ZMO1916 (Uncharacterized protein), Zymomonas mobilis

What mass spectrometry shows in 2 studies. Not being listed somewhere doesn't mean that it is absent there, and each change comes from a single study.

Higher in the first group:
• cellobiose-adapted growth vs glucose growth, in cell pellets of Zymomonas mobilis ZM4 expressing Caulobacter crescentus glycosyl hydrolase GH3: 1.5× (n=3)
• 0.1 M isobutanol vs untreated minimal medium, in Zymomonas mobilis ZM4 cultures grown anaerobically: 1.6× (n=4)
• 0.15 M isobutanol vs untreated minimal medium, in Zymomonas mobilis ZM4 cultures grown anaerobically: 1.9× (n=4)